Plasmodium falciparum PF3D7_1005100, U3 small nucleolar RNA-associated protein 25, putative [Q8IJY7]

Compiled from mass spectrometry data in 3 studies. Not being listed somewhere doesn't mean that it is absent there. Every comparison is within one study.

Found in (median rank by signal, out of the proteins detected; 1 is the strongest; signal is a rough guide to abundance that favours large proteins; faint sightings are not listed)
- cultured cells | #1600 of 3800 (2 studies, 1300 to 1900)
- asexual blood stage (Plasmodium falciparum with Homo sapiens) | #2100 of 5900 (1 study)
- gametocytes | #2400 of 4300 (1 study)

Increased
- GID2 knockout vs wild type — Plasmodium falciparum parasites in cultured human red blood cells, whole cell lysate — 3.4x (n=5)
- DPL deletion vs wild type, day 9 — Plasmodium falciparum IGP2 gametocytes in cultured human red blood cells — 1.5x (n=4)